Sus scrofa STX2 Syntaxin 2

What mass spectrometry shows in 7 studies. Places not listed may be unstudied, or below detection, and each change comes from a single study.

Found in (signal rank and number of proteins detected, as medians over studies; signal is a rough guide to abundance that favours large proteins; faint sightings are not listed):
* sperm [rank 520 of 1800 (1 study)]
* sperm [rank 690 of 1700 (1 study)]
* anterior pituitary cells [rank 1800 of 6400 (1 study)]
* granulosa cells [rank 2200 of 4300 (1 study)]
* lung [rank 3200 of 4600 (1 study)]
* endometrium [rank 3500 of 5100 (1 study)]
* pancreas [rank 4700 of 6900 (1 study)]